tapbp.1, Novel protein similar to tapasin (Tpsn) in Danio rerio

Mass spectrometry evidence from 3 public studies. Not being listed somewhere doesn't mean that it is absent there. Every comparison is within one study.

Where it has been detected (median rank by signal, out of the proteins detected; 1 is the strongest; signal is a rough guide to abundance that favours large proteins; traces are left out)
liver [rank 1800 of 5200 (1 study)]
atrium [rank 2700 of 5300 (1 study)]
ventricle [rank 3000 of 5000 (1 study)]
PAC2 cells [rank 3800 of 6400 (1 study)]